**Fatty acids, bile acids and steroids in newborn human feces, Bangladesh**

Newborn stool, collected within ten days of delivery (usually on day one) in a community cohort in peri-urban Dhaka, Bangladesh, was extracted with methanol and analysed by reversed-phase C18 LC-MS in negative ion mode. This method captures free fatty acids, oxylipins, bile acids and sulfated steroids. At this age stool is largely meconium, formed in the fetal gut.

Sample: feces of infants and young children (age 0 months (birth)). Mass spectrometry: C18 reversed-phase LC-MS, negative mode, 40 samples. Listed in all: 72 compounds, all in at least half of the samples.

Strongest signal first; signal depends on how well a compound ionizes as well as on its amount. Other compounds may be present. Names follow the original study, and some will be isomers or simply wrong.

| Rank | Name | Seen in |
| --- | --- | --- |
| 1 | Phenyllactic acid | 40/40 |
| 2 | Azelaic acid | 40/40 |
| 3 | Oleic acid | 40/40 |
| 4 | Taurochenodeoxycholic acid | 40/40 |
| 5 | Arachidonic acid | 40/40 |
| 6 | Linoleic acid | 40/40 |
| 7 | Taurocholic acid | 40/40 |
| 8 | Docosahexaenoic acid | 39/40 |
| 9 | Cholic acid | 40/40 |
| 10 | Myristic acid | 40/40 |
| 11 | Palmitoleic acid | 40/40 |
| 12 | Pregnenolone sulfate | 40/40 |
| 13 | Eicosatrienoic acid | 40/40 |
| 14 | Sebacic acid | 36/40 |
| 15 | Glycocholic acid | 40/40 |
| 16 | 13-Docosenoic acid | 40/40 |
| 17 | Taurohyodeoxycholic acid or Tauroursodeoxycholic acid | 38/40 |
| 18 | Eicosenoic acid | 40/40 |
| 19 | Hexadecanedioic acid | 40/40 |
| 20 | Adrenic acid | 40/40 |
| 21 | Pentadecanoic acid | 40/40 |
| 22 | alpha-Linolenic acid | 39/40 |
| 23 | Docosapentaenoic acid | 40/40 |
| 24 | DHEA sulfate | 40/40 |
| 25 | Salicylic acid | 39/40 |
| 26 | Phenylacetylglutamine | 38/40 |
| 27 | Eicosadienoic acid | 39/40 |
| 28 | Hexose | 40/40 |
| 29 | Lauric acid | 40/40 |
| 30 | Chenodeoxycholic acid | 40/40 |
| 31 | N-Acetylalanine | 30/40 |
| 32 | 2-Hydroxyhexadecanoic acid | 40/40 |
| 33 | Eicosapentaenoic acid | 40/40 |
| 34 | 3-Hydroxyoctanoic acid | 23/40 |
| 35 | 3-Hydroxyhexanoic acid | 25/40 |
| 36 | Palmitoylethanolamide | 39/40 |
| 37 | Glycodeoxycholic acid | 20/40 |
| 38 | 12-HETE or 8-HETE | 40/40 |
| 39 | N-Formylmethionine | 25/40 |
| 40 | 13-HODE | 40/40 |
| 41 | Indoleacetic acid | 31/40 |
| 42 | 9-HEPE | 25/40 |
| 43 | 5-HETE | 40/40 |
| 44 | Undecanedioic acid | 40/40 |
| 45 | 9-HETE | 40/40 |
| 46 | Glycochenodeoxycholic acid | 39/40 |
| 47 | 5-HEPE | 24/40 |
| 48 | 15-HETE | 40/40 |
| 49 | Levulinic acid | 40/40 |
| 50 | HDoHE | 40/40 |
| 51 | 11-HETE | 40/40 |
| 52 | Myristoleic acid | 39/40 |
| 53 | 11-HDoHE | 40/40 |
| 54 | Dodecanedioic acid | 40/40 |
| 55 | Deoxycholic acid | 39/40 |
| 56 | 20-HDoHE | 40/40 |
| 57 | 8-HDoHE | 40/40 |
| 58 | Tridecanoic acid | 40/40 |
| 59 | Hyodeoxycholic acid or Ursodeoxycholic acid | 36/40 |
| 60 | Ribothymidine | 38/40 |
| 61 | Tetradecanedioic acid | 40/40 |
| 62 | Capric acid | 40/40 |
| 63 | 9,10-DiHOME | 40/40 |
| 64 | 3-Methyladipic acid | 40/40 |
| 65 | 12,13-DiHOME | 40/40 |
| 66 | Glycoursodeoxycholic acid | 36/40 |
| 67 | N-Acetyltyrosine | 37/40 |
| 68 | Phytanic acid | 35/40 |
| 69 | 4-Hydroxyphenylacetic acid | 40/40 |
| 70 | 3-Hydroxydecanoic acid | 40/40 |
| 71 | Caprylic acid | 40/40 |
| 72 | Lithocholic acid | 28/40 |

Phenyllactic acid and azelaic acid rank highest, followed by common long-chain fatty acids and taurine-conjugated bile acids. Pregnenolone sulfate and DHEA sulfate are present; the fetal adrenal produces these sulfated steroids in large amounts.